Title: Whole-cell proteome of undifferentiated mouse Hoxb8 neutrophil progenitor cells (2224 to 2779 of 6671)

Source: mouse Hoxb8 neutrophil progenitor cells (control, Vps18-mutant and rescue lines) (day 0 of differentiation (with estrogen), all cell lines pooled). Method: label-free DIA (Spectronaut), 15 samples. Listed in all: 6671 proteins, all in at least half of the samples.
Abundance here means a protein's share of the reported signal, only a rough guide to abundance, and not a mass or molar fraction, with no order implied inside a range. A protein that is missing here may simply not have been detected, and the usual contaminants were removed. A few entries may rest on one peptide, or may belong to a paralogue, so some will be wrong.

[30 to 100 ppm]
Gene name	Name
2410004B18Rik	UPF0690 protein C1orf52 homolog
Aamp	Angio-associated migratory protein
Aarsd1	Alanyl-tRNA editing protein Aarsd1
Abcc1	Multidrug resistance-associated protein 1
Abcc4	ATP-binding cassette sub-family C member 4
Abhd14b	Protein ABHD14B
Abi1	Abl interactor 1
Acadsb	Short/branched chain specific acyl-CoA dehydrogenase, mitochondrial
Actr5	Actin-related protein 5
Adam17	Disintegrin and metalloproteinase domain-containing protein 17
Adpgk	ADP-dependent glucokinase
Adprh	ADP-ribosylhydrolase ARH1
Adss1	Adenylosuccinate synthetase isozyme 1
Afm	Afamin
Akap1	A-kinase anchor protein 1, mitochondrial
Akr1c13	Aldo-keto reductase family 1 member C13
Akr7a2	Aflatoxin B1 aldehyde reductase member 2
Aldh16a1	Aldehyde dehydrogenase family 16 member A1
Aldh1b1	Aldehyde dehydrogenase X, mitochondrial
Alg2	Alpha-1,3/1,6-mannosyltransferase ALG2
Amfr	E3 ubiquitin-protein ligase AMFR
Ap1g1	AP-1 complex subunit gamma-1
Ap3m1	AP-3 complex subunit mu-1
Apaf1	Apoptotic protease-activating factor 1
Apip	Methylthioribulose-1-phosphate dehydratase
Apobr	Apolipoprotein B receptor
Arfgap2	ADP-ribosylation factor GTPase-activating protein 2
Arhgap18	Rho GTPase-activating protein 18
Arhgap30	Rho GTPase-activating protein 30
Arhgef6	Rho guanine nucleotide exchange factor 6
Arih1	E3 ubiquitin-protein ligase ARIH1
Armc10	Armadillo repeat-containing protein 10
Arrb1	Beta-arrestin-1
Arrb2	Beta-arrestin-2
Arsb	Arylsulfatase B
Asap1	Arf-GAP with SH3 domain, ANK repeat and PH domain-containing protein 1
Aspscr1	Tether containing UBX domain for GLUT4
Ate1	Arginyl-tRNA--protein transferase 1
Atg3	Ubiquitin-like-conjugating enzyme ATG3
Atp2b1	Plasma membrane calcium-transporting ATPase 1
Atp6v1d	V-type proton ATPase subunit D
Aurkb	Aurora kinase B
B4galt6	Beta-1,4-galactosyltransferase 6
Babam2	BRISC and BRCA1-A complex member 2
Bacc1	BPTF-associated chromatin complex component 1
Bag1	BAG family molecular chaperone regulator 1
Baz2a	Bromodomain adjacent to zinc finger domain protein 2A
Bckdha	2-oxoisovalerate dehydrogenase subunit alpha
Bcl2l13	Bcl-2-like protein 13
Bin1	Myc box-dependent-interacting protein 1
Blvrb	Flavin reductase (NADPH)
Bpnt1	3'(2'),5'-bisphosphate nucleotidase 1
Brcc3	Lys-63-specific deubiquitinase BRCC36
Brd3	Bromodomain-containing protein 3
Brd4	Bromodomain-containing protein 4
Brk1	Protein BRICK1
Bysl	Bystin
C3	Complement C3
Camk2g	Calcium/calmodulin-dependent protein kinase type II subunit gamma
Camkk2	Calcium/calmodulin-dependent protein kinase kinase 2
Capns1	Calpain small subunit 1
Carhsp1	Calcium-regulated heat stable protein 1
Carm1	Histone-arginine methyltransferase CARM1
Carnmt1	Carnosine N-methyltransferase
Cbx5	Chromobox protein homolog 5
Ccdc47	PAT complex subunit CCDC47
Ccnh	Cyclin-H
Ccnt1	Cyclin-T1
Ccs	Copper chaperone for superoxide dismutase
Cd37	Leukocyte antigen CD37
Cd48	CD48 antigen
Cdc23	Cell division cycle protein 23 homolog
Cdc34	Ubiquitin-conjugating enzyme E2 R1
Cdipt	CDP-diacylglycerol--inositol 3-phosphatidyltransferase
Cdk17	Cyclin-dependent kinase 17
Cdk4	Cyclin-dependent kinase 4
Cdk5rap3	CDK5 regulatory subunit-associated protein 3
Cdk7	Cyclin-dependent kinase 7
Cds2	Phosphatidate cytidylyltransferase 2
Cebpz	CCAAT/enhancer-binding protein zeta
Cetn3	Centrin-3
Chd3	Chromodomain helicase DNA-binding protein 3
Chil4	Chitinase-like protein 4
Chmp2a	Charged multivesicular body protein 2a
Cit	Citron Rho-interacting kinase
Clec12a	C-type lectin domain family 12 member A
Cmc1	COX assembly mitochondrial protein homolog
Cmtm6	CKLF-like MARVEL transmembrane domain-containing protein 6
Cnot11	CCR4-NOT transcription complex subunit 11
Cnot3	CCR4-NOT transcription complex subunit 3
Cnpy4	Protein canopy homolog 4
Cog5	Conserved oligomeric Golgi complex subunit 5
Commd8	COMM domain-containing protein 8
Cops7a	COP9 signalosome complex subunit 7a
Coq4	Ubiquinone biosynthesis protein COQ4 homolog, mitochondrial
Coq9	Ubiquinone biosynthesis protein COQ9, mitochondrial
Cox17	Cytochrome c oxidase copper chaperone
Cpox	Oxygen-dependent coproporphyrinogen-III oxidase, mitochondrial
Cps1	Carbamoyl-phosphate synthase [ammonia], mitochondrial
Cpt1a	Carnitine O-palmitoyltransferase 1, liver isoform
Cpt2	Carnitine O-palmitoyltransferase 2, mitochondrial
Cracr2b	EF-hand calcium-binding domain-containing protein 4A
Crip1	Cysteine-rich protein 1
Crkl	Crk-like protein
Crot	Peroxisomal carnitine O-octanoyltransferase
Cryzl1	Quinone oxidoreductase-like protein 1
Csnk2a2	Casein kinase II subunit alpha'
Cst3	Cystatin-C
Csta3	Cystatin A family member 3
Cstf1	Cleavage stimulation factor subunit 1
Cstf3	Cleavage stimulation factor subunit 3
Ctbp2	C-terminal-binding protein 2
Ctsb	Cathepsin B
Ctsc	Dipeptidyl peptidase 1
Ctu2	Cytoplasmic tRNA 2-thiolation protein 2
Cuedc2	CUE domain-containing protein 2
Cul2	Cullin-2
Cul4a	Cullin-4A
Cul4b	Cullin-4B
Cuta	Protein CutA
Cwf19l1	CWF19-like protein 1
Dap	Death-associated protein 1
Dapp1	Dual adapter for phosphotyrosine and 3-phosphotyrosine and 3-phosphoinositide
Dars2	Aspartate--tRNA ligase, mitochondrial
Dazap1	DAZ-associated protein 1
Dbn1	Drebrin
Dcun1d5	DCN1-like protein 5
Ddx41	Probable ATP-dependent RNA helicase DDX41
Ddx49	Probable ATP-dependent RNA helicase DDX49
Ddx51	ATP-dependent RNA helicase DDX51
Derl1	Derlin-1
Dglucy	D-glutamate cyclase, mitochondrial
Dhdh	Trans-1,2-dihydrobenzene-1,2-diol dehydrogenase
Dhx30	ATP-dependent RNA helicase DHX30
Dhx36	ATP-dependent DNA/RNA helicase DHX36
Dlg1	Disks large homolog 1
Dnajb1	DnaJ homolog subfamily B member 1
Dnajc13	DnaJ heat shock protein family (Hsp40) member C13
Dnajc24	DnaJ homolog subfamily C member 24
Dnajc3	DnaJ homolog subfamily C member 3
Dnmt3a	DNA (cytosine-5)-methyltransferase 3A
Dock1	Dedicator of cytokinesis protein 1
Dpf2	Zinc finger protein ubi-d4
Dr1	Protein Dr1
Dyrk1a	Dual specificity tyrosine-phosphorylation-regulated kinase 1A
Ebf1	Transcription factor COE1
Ech1	Delta(3,5)-Delta(2,4)-dienoyl-CoA isomerase, mitochondrial
Eed	Polycomb protein EED
Eif2ak2	Interferon-induced, double-stranded RNA-activated protein kinase
Eif2b1	Translation initiation factor eIF2B subunit alpha
Eif2b2	Translation initiation factor eIF2B subunit beta
Eif2b5	Translation initiation factor eIF2B subunit epsilon
Elob	Elongin-B
Elovl1	Very long chain fatty acid elongase 1
Emc3	ER membrane protein complex subunit 3
Emg1	Ribosomal RNA small subunit methyltransferase NEP1
Emilin1	EMILIN-1
Eml2	Echinoderm microtubule-associated protein-like 2
Epb41l2	Band 4.1-like protein 2
Epm2aip1	EPM2A-interacting protein 1
Eps15l1	Epidermal growth factor receptor substrate 15-like 1
Ercc6l	DNA excision repair protein ERCC-6-like
Ergic3	Endoplasmic reticulum-Golgi intermediate compartment protein 3
Exosc7	Exosome complex exonuclease RRP42
Exosc8	Exosome complex component RRP43
Eya3	Protein phosphatase EYA3
Fadd	FAS-associated death domain protein
Faf2	FAS-associated factor 2
Fahd2a	Oxaloacetate tautomerase Fahd2a, mitochondrial
Fam111a	Serine protease FAM111A
Fam136a	Protein FAM136A
Far1	Fatty acyl-CoA reductase 1
Fignl1	Fidgetin-like protein 1
Fkbp8	Peptidyl-prolyl cis-trans isomerase FKBP8
Flad1	FAD synthase
Fli1	Friend leukemia integration 1 transcription factor
Fnbp4	Formin-binding protein 4
Fxn	Frataxin, mitochondrial
Gabarapl1	Gamma-aminobutyric acid receptor-associated protein-like 1
Gabarapl2	Gamma-aminobutyric acid receptor-associated protein-like 2
Galk2	N-acetylgalactosamine kinase
Galns	N-acetylgalactosamine-6-sulfatase
Galnt1	Polypeptide N-acetylgalactosaminyltransferase 1
Galnt7	N-acetylgalactosaminyltransferase 7
Gatad2a	Transcriptional repressor p66 alpha
Gatad2b	Transcriptional repressor p66-beta
Gemin4	Gem (Nuclear organelle) associated protein 4
Get4	Golgi to ER traffic protein 4 homolog
Gfm2	Ribosome-releasing factor 2, mitochondrial
Gigyf1	GRB10-interacting GYF protein 1
Gk	Glycerol kinase
Glmp	Glycosylated lysosomal membrane protein
Gm21992	Predicted gene 21992
Gm5431	Predicted gene 5431
Gmfb	Glia maturation factor beta
Gmip	GEM-interacting protein
Gnai3	Guanine nucleotide-binding protein G(i) subunit alpha-3
Gnas	Guanine nucleotide-binding protein G(s) subunit alpha isoforms short
Gnl2	Nucleolar GTP-binding protein 2
Gns	N-acetylglucosamine-6-sulfatase
Gpaa1	GPI-anchor transamidase component GPAA1
Grsf1	G-rich sequence factor 1
Grwd1	Glutamate-rich WD repeat-containing protein 1
Gstp1	Glutathione S-transferase P 1
Gtf2b	Transcription initiation factor IIB
Gtf2e2	General transcription factor IIE subunit 2
Gtf3c1	General transcription factor 3C polypeptide 1
Gtf3c2	General transcription factor 3C polypeptide 2
Gtf3c4	General transcription factor 3C polypeptide 4
H6pd	GDH/6PGL endoplasmic bifunctional protein
Hacd3	Very-long-chain (3R)-3-hydroxyacyl-CoA dehydratase 3
Hccs	Holocytochrome c-type synthase
Hck	Tyrosine-protein kinase HCK
Hectd1	E3 ubiquitin-protein ligase HECTD1
Hgs	Hepatocyte growth factor-regulated tyrosine kinase substrate
Hivep3	Transcription factor HIVEP3
Hpf1	Histone PARylation factor 1
Hsbp1	Heat shock factor-binding protein 1
Hsd17b8	(3R)-3-hydroxyacyl-CoA dehydrogenase
Hspa1b/Hspa1a	Heat shock 70 kDa protein 1B
Hspa1l	Heat shock 70 kDa protein 1-like
Hspa4l	Heat shock 70 kDa protein 4L
Iah1	Isoamyl acetate-hydrolyzing esterase 1 homolog
Ice2	Little elongation complex subunit 2
Idh3g	Isocitrate dehydrogenase [NAD] subunit gamma 1, mitochondrial
Ilkap	Integrin-linked kinase-associated serine/threonine phosphatase 2C
Imp3	U3 small nucleolar ribonucleoprotein protein IMP3
Imp4	U3 small nucleolar ribonucleoprotein protein IMP4
Impdh1	Inosine-5'-monophosphate dehydrogenase 1
Ina	Alpha-internexin
Ints1	Integrator complex subunit 1
Ints7	Integrator complex subunit 7
Ints9	Integrator complex subunit 9
Iqgap2	Ras GTPase-activating-like protein IQGAP2
Isoc2a	Isochorismatase domain-containing protein 2A
Ist1	IST1 homolog
Itgav	Integrin alpha-V
Itm2b	Integral membrane protein 2B
Itpr1	Inositol 1,4,5-trisphosphate-gated calcium channel ITPR1
Ivd	Isovaleryl-CoA dehydrogenase, mitochondrial
Jagn1	Protein jagunal homolog 1
Kctd12	BTB/POZ domain-containing protein KCTD12
Kdm3b	Lysine-specific demethylase 3B
Keap1	Kelch-like ECH-associated protein 1
Khdc4	KH homology domain-containing protein 4
Kif15	Kinesin-like protein KIF15
Kifbp	KIF-binding protein
Kit	Mast/stem cell growth factor receptor Kit
Klhl11	Kelch-like protein 11
Kpna1	Importin subunit alpha-5
Krr1	KRR1 small subunit processome component homolog
Ktn1	Kinectin
Lamtor3	Ragulator complex protein LAMTOR3
Ldlr	Low-density lipoprotein receptor
Lemd3	Inner nuclear membrane protein Man1
Leo1	RNA polymerase-associated protein LEO1
Lias	Lipoyl synthase, mitochondrial
Lig3	DNA ligase
Lrrc40	Leucine-rich repeat-containing protein 40
Lsm1	U6 snRNA-associated Sm-like protein LSm1
Lsm14a	Protein LSM14 homolog A
Lsm14b	Protein LSM14 homolog B
Macrod1	ADP-ribose glycohydrolase MACROD1
Mad1l1	Mitotic spindle assembly checkpoint protein MAD1
Map2k3	Dual specificity mitogen-activated protein kinase kinase 3
Map4k1	Mitogen-activated protein kinase kinase kinase kinase 1
Mapk1ip1l	MAPK-interacting and spindle-stabilizing protein-like
Mapkapk3	MAP kinase-activated protein kinase 3
Mark2	Serine/threonine-protein kinase MARK2
Mavs	Mitochondrial antiviral-signaling protein
Mboat7	Membrane-bound acylglycerophosphatidylinositol O-acyltransferase MBOAT7
Mcpt8	Mast cell protease 8
Mcrip1	Mapk-regulated corepressor-interacting protein 1
Mcu	Calcium uniporter protein, mitochondrial
Mdc1	Mediator of DNA damage checkpoint protein 1
Melk	Maternal embryonic leucine zipper kinase
Metap1	Methionine aminopeptidase 1
Mettl2	tRNA N(3)-cytidine methyltransferase METTL2
Mgat2	Alpha-1,6-mannosyl-glycoprotein 2-beta-N-acetylglucosaminyltransferase
Mien1	Migration and invasion enhancer 1
Mix23	Protein MIX23
Mmut	Methylmalonyl-CoA mutase, mitochondrial
Mob2	MOB kinase activator 2
Morc3	MORC family CW-type zinc finger protein 3
Mpp1	55 kDa erythrocyte membrane protein
Mrpl11	Large ribosomal subunit protein uL11m
Mrpl19	Large ribosomal subunit protein bL19m
Mrpl2	Large ribosomal subunit protein uL2m
Mrpl22	Large ribosomal subunit protein uL22m
Mrpl23	Large ribosomal subunit protein uL23m
Mrpl34	Large ribosomal subunit protein bL34m
Mrpl39	Large ribosomal subunit protein mL39
Mrpl41	Large ribosomal subunit protein mL41
Mrpl46	Large ribosomal subunit protein mL46
Mrpl53	Large ribosomal subunit protein mL53
Mrps10	Small ribosomal subunit protein uS10m
Mrps12	Small ribosomal subunit protein uS12m
Mrps17	Small ribosomal subunit protein uS17m
Mrps24	Small ribosomal subunit protein uS3m
Mrps31	Small ribosomal subunit protein mS31
Mrps7	Small ribosomal subunit protein uS7m
Mrrf	Ribosome-recycling factor, mitochondrial
Msra	Mitochondrial peptide methionine sulfoxide reductase
Mtch1	Mitochondrial carrier homolog 1
Mtcl2	Microtubule cross-linking factor 2
Mtx1	Metaxin-1
Mydgf	Myeloid-derived growth factor
Myef2	Myelin expression factor 2
Myh13	Myosin, heavy polypeptide 13, skeletal muscle
Myo18a	Unconventional myosin-XVIIIa
Nbeal2	Neurobeachin-like protein 2
Ncaph	Condensin complex subunit 2
Ncf4	Neutrophil cytosol factor 4
Ncor1	Nuclear receptor co-repressor 1, isoform CRA_a
Ndufa5	NADH dehydrogenase [ubiquinone] 1 alpha subcomplex subunit 5
Ndufb3	NADH dehydrogenase [ubiquinone] 1 beta subcomplex subunit 3
Ndufb8	NADH dehydrogenase [ubiquinone] 1 beta subcomplex subunit 8, mitochondrial
Ndufs6	NADH dehydrogenase [ubiquinone] iron-sulfur protein 6, mitochondrial
Ndufs8	NADH dehydrogenase [ubiquinone] iron-sulfur protein 8, mitochondrial
Ndufv2	NADH dehydrogenase [ubiquinone] flavoprotein 2, mitochondrial
Nelfa	Negative elongation factor A
Nfs1	Cysteine desulfurase
Niban2	Protein Niban 2
Nipsnap3b	Protein NipSnap homolog 3B
Nit2	Omega-amidase NIT2
Nlrc4	NLR family CARD domain-containing protein 4
Nme4	Nucleoside diphosphate kinase, mitochondrial
Noa1	Nitric oxide-associated protein 1
Nob1	RNA-binding protein NOB1
Noc2l	Nucleolar complex protein 2 homolog
Nol6	Nucleolar protein 6
Nop9	Nucleolar protein 9
Nptn	Neuroplastin
Nras	GTPase NRas
Nsun4	5-cytosine rRNA methyltransferase NSUN4
Nt5c3b	7-methylguanosine phosphate-specific 5'-nucleotidase
Nudt19	Acyl-coenzyme A diphosphatase NUDT19
Nufip2	FMR1-interacting protein NUFIP2
Nup153	Nuclear pore complex protein Nup153
Nup62	Nuclear pore glycoprotein p62
Ociad1	OCIA domain-containing protein 1
Oga	Protein O-GlcNAcase
Olfm4	Olfactomedin-4
Opa1	Dynamin-like GTPase OPA1, mitochondrial
Otud4	OTU domain-containing protein 4
Pacsin2	Protein kinase C and casein kinase substrate in neurons protein 2
Paf1	RNA polymerase II-associated factor 1 homolog
Pagr1a	PAXIP1-associated glutamate-rich protein 1A
Paip2	Polyadenylate-binding protein-interacting protein 2
Pak1	Non-specific serine/threonine protein kinase
Papola	Poly(A) polymerase alpha
Parp2	Poly [ADP-ribose] polymerase 2
Paxbp1	PAX3- and PAX7-binding protein 1
Pbrm1	Protein polybromo-1
Pcyox1	Prenylcysteine oxidase 1
Pde2a	cGMP-dependent 3',5'-cyclic phosphodiesterase
Pde6d	Retinal rod rhodopsin-sensitive cGMP 3',5'-cyclic phosphodiesterase subunit delta
Pdhx	Pyruvate dehydrogenase protein X component, mitochondrial
Pdk1	[Pyruvate dehydrogenase (acetyl-transferring)] kinase isozyme 1, mitochondrial
Pdp2	[Pyruvate dehydrogenase [acetyl-transferring]]-phosphatase 2, mitochondrial
Pex14	Peroxisomal membrane protein PEX14
Pfdn4	Prefoldin subunit 4
Pfdn5	Prefoldin subunit 5
Pfkfb4	6-phosphofructo-2-kinase/fructose-2,6-bisphosphatase 4
Pgk2	Phosphoglycerate kinase 2
Phax	Phosphorylated adapter RNA export protein
Pigt	GPI-anchor transamidase component PIGT
Pik3cd	Phosphatidylinositol 4,5-bisphosphate 3-kinase catalytic subunit
Pip4k2c	Phosphatidylinositol 5-phosphate 4-kinase type-2 gamma
Pitpna	Phosphatidylinositol transfer protein alpha isoform
Pkn1	Serine/threonine-protein kinase N1
Plek	Pleckstrin
Plekhh2	Pleckstrin homology domain-containing family H member 2
Plrg1	Pleiotropic regulator 1
Pmvk	Phosphomevalonate kinase
Poglut1	Protein O-glucosyltransferase 1
Poldip2	Polymerase delta-interacting protein 2
Polr1b	DNA-directed RNA polymerase I subunit RPA2
Polr2h	DNA-directed RNA polymerases I, II, and III subunit RPABC3
Pomp	Proteasome maturation protein
Ppie	Peptidyl-prolyl cis-trans isomerase E
Ppig	Peptidyl-prolyl cis-trans isomerase G
Ppip5k2	Inositol hexakisphosphate and diphosphoinositol-pentakisphosphate kinase 2
Ppm1a	Protein phosphatase 1A
Ppm1b	Ppm1b protein
Ppp1r2	Protein phosphatase inhibitor 2
Ppp2r5a	Serine/threonine-protein phosphatase 2A 56 kDa regulatory subunit alpha isoform
Ppp2r5e	Serine/threonine-protein phosphatase 2A 56 kDa regulatory subunit epsilon isoform
Ppp3ca	Protein phosphatase 3 catalytic subunit alpha
Prcc	Papillary Renal Cell carcinoma (Translocation-associated)
Prex1	Phosphatidylinositol 3,4,5-trisphosphate-dependent Rac exchanger 1 protein
Prkar2a	cAMP-dependent protein kinase type II-alpha regulatory subunit
Prmt6	Protein arginine N-methyltransferase 6
Prorp	Mitochondrial ribonuclease P catalytic subunit
Prpf4	U4/U6 small nuclear ribonucleoprotein Prp4
Prps1	Ribose-phosphate pyrophosphokinase 1
Prpsap2	Phosphoribosyl pyrophosphate synthase-associated protein 2
Psmb9	Proteasome subunit beta
Psmd10	26S proteasome non-ATPase regulatory subunit 10
Ptges2	Prostaglandin E synthase 2
Ptgr2	Prostaglandin reductase 2
Ptk2b	Protein-tyrosine kinase 2-beta
Ptk7	Inactive tyrosine-protein kinase 7
Ptpn12	Tyrosine-protein phosphatase non-receptor type 12
Purb	Transcriptional regulator protein Pur-beta
Pvr	Poliovirus receptor
Pwp2	Periodic tryptophan protein 2 homolog
Q8C5K5	Uncharacterized protein CXorf38 homolog
Q91WE4	UPF0729 protein C18orf32 homolog
Qtrt1	Queuine tRNA-ribosyltransferase catalytic subunit 1
Rab22a	Ras-related protein Rab-22A
Rab31	Ras-related protein Rab-31
Rab32	Ras-related protein Rab-32
Rab3gap1	Rab3 GTPase-activating protein catalytic subunit
Rab3gap2	Rab3 GTPase-activating protein non-catalytic subunit
Rab43	Ras-related protein Rab-43
Rab4b	Ras-related protein Rab-4B
Rab5b	Ras-related protein Rab-5B
Rab8b	Ras-related protein Rab-8B
Rabif	Guanine nucleotide exchange factor MSS4
Ranbp10	Ran-binding protein 10
Rap1gds1	Rap1 GTPase-GDP dissociation stimulator 1
Rbbp5	Retinoblastoma-binding protein 5
Rbm10	RNA-binding protein 10
Rbm12	RNA-binding protein 12
Rbm27	RNA-binding protein 27
Rcl1	RNA 3'-terminal phosphate cyclase-like protein
Rcsd1	CapZ-interacting protein
Renbp	N-acylglucosamine 2-epimerase
Reps1	RalBP1-associated Eps domain-containing protein 1
Rheb	GTP-binding protein Rheb
Rida	2-iminobutanoate/2-iminopropanoate deaminase
Riox2	Ribosomal oxygenase 2
Ripk1	Receptor-interacting serine/threonine-protein kinase 1
Rnaseh2b	Ribonuclease H2 subunit B
Rnf114	E3 ubiquitin-protein ligase RNF114
Rp1	Oxygen-regulated protein 1
Rpap3	RNA polymerase II-associated protein 3
Rpp25l	Ribonuclease P protein subunit p25-like protein
RtcA	RNA 3'-terminal phosphate cyclase
Rwdd4	RWD domain-containing protein 4
Safb	Scaffold attachment factor B1
Sap130	Histone deacetylase complex subunit SAP130
Sart1	U4/U6.U5 tri-snRNP-associated protein 1
Scarb1	Scavenger receptor class B member 1
Scarb2	Lysosome membrane protein 2
Sec23ip	SEC23-interacting protein
Seh1l	Nucleoporin SEH1
Selenbp1	Methanethiol oxidase
Selenoh	Selenoprotein H
Selenom	Selenoprotein M
Selenot	Thioredoxin reductase-like selenoprotein T
Senp3	Sentrin-specific protease 3
Septin6	Septin-6
Serinc1	Serine incorporator 1
Setd3	Actin-histidine N-methyltransferase
Sf3b4	Splicing factor 3B subunit 4
Sh3kbp1	SH3 domain-containing kinase-binding protein 1
Siae	Sialate O-acetylesterase
Sigirr	Single Ig IL-1-related receptor
Slc25a10	Mitochondrial dicarboxylate carrier
Slc25a13	Electrogenic aspartate/glutamate antiporter SLC25A13, mitochondrial
Slc25a22	Mitochondrial glutamate carrier 1
Slc35b2	Adenosine 3'-phospho 5'-phosphosulfate transporter 1
Slc35b4	Nucleotide sugar transporter SLC35B4
Slc38a1	Sodium-coupled neutral amino acid symporter 1
Slc39a6	Zinc transporter ZIP6
Slc39a7	Zinc transporter SLC39A7
Smarcc2	SWI/SNF complex subunit SMARCC2
Snx2	Sorting nexin-2
Sp100	Nuclear autoantigen Sp-100
Sp110	Sp110 nuclear body protein
Spag7	Sperm-associated antigen 7
Spast	Spastin
Spi1	Transcription factor PU.1
Spr	Sepiapterin reductase
Sra1	Steroid receptor RNA activator 1
Strbp	Spermatid perinuclear RNA-binding protein
Strn	Striatin
Surf1	Surfeit locus protein 1
Syap1	Synapse-associated protein 1
Sympk	Symplekin
Syne3	Nesprin-3
Synj2bp	Synaptojanin-2-binding protein
Syvn1	E3 ubiquitin-protein ligase synoviolin
Taco1	Translational activator of cytochrome c oxidase 1
Taf15	TAF15 RNA polymerase II, TATA box binding protein (TBP)-associated factor
Taf9	Transcription initiation factor TFIID subunit 9
Tap2	Antigen peptide transporter 2
Tbc1d13	TBC1 domain family member 13
Tbc1d17	TBC1 domain family member 17
Tbl1xr1	F-box-like/WD repeat-containing protein TBL1XR1
Tex10	Testis-expressed protein 10
Tgfb1	Transforming growth factor beta-1 proprotein
Thoc3	THO complex subunit 3
Thoc6	THO complex subunit 6 homolog
Thop1	Thimet oligopeptidase
Timm29	Mitochondrial import inner membrane translocase subunit Tim29
Tmed3	Transmembrane emp24 domain-containing protein 3
Tmem167a	Protein kish-A
Tmem205	Transmembrane protein 205
Tmem87a	Transmembrane protein 87A
Tmem97	Sigma intracellular receptor 2
Tnfaip8	Tumor necrosis factor alpha-induced protein 8
Tom1	Target of Myb1 membrane trafficking protein
Tomm22	Mitochondrial import receptor subunit TOM22 homolog
Tpm1	Tropomyosin alpha-1 chain
Tra2a	Transformer-2 protein homolog alpha
Trappc12	Trafficking protein particle complex subunit 12
Trappc5	Trafficking protein particle complex subunit 5
Trim56	E3 ubiquitin-protein ligase TRIM56
Trmt5	tRNA (guanine(37)-N(1))-methyltransferase
Trp53i11	Tumor protein p53-inducible protein 11
Trrap	Transformation/transcription domain-associated protein
Tsfm	Elongation factor Ts, mitochondrial
Tspan14	Tetraspanin-14
Tspo	Translocator protein
Tsr1	Pre-rRNA-processing protein TSR1 homolog
Ttbk1	Tau-tubulin kinase 1
Tuba8	Tubulin alpha-8 chain
Tubgcp2	Gamma-tubulin complex component 2
Tyrobp	TYRO protein tyrosine kinase-binding protein
Ubash3a	Ubiquitin-associated and SH3 domain-containing protein A
Ube2g2	Ubiquitin-conjugating enzyme E2 G2
Ube2r2	Ubiquitin-conjugating enzyme E2 R2
Ubqln2	Ubiquilin-2
Ubr4	E3 ubiquitin-protein ligase UBR4
Uck1	Uridine-cytidine kinase 1
Ufc1	Ubiquitin-fold modifier-conjugating enzyme 1
Ufsp2	Ufm1-specific protease 2
Uqcc4	Ubiquinol-cytochrome c reductase complex assembly factor 4
Usp24	Ubiquitin carboxyl-terminal hydrolase 24
Usp39	Ubiquitin carboxyl-terminal hydrolase 39
Utp4	U3 small nucleolar RNA-associated protein 4 homolog
Utp6	U3 small nucleolar RNA-associated protein 6 homolog
Vamp5	Vesicle-associated membrane protein 5
Vamp7	Vesicle-associated membrane protein 7
Vma22	Vacuolar ATPase assembly protein VMA22
Vps25	Vacuolar protein-sorting-associated protein 25
Vti1b	Vesicle transport through interaction with t-SNAREs homolog 1B
Wbp11	WW domain-binding protein 11
Wdfy4	WD repeat- and FYVE domain-containing protein 4
Wdr36	WD repeat domain 36
Wdr48	WD repeat-containing protein 48
Wdr55	WD repeat-containing protein 55
Wiz	Protein Wiz
Wnk1	Serine/threonine-protein kinase WNK1
Xpot	Exportin-T
Yy1	Transcriptional repressor protein YY1
Zc3h4	Zinc finger CCCH domain-containing protein 4
Zc3hav1	Zinc finger CCCH-type antiviral protein 1
Zcchc8	Zinc finger CCHC domain-containing protein 8
Zfp638	Zinc finger protein 638
Zfp971	Zinc finger protein 971
Zmpste24	CAAX prenyl protease 1 homolog
Znhit3	Zinc finger HIT domain-containing protein 3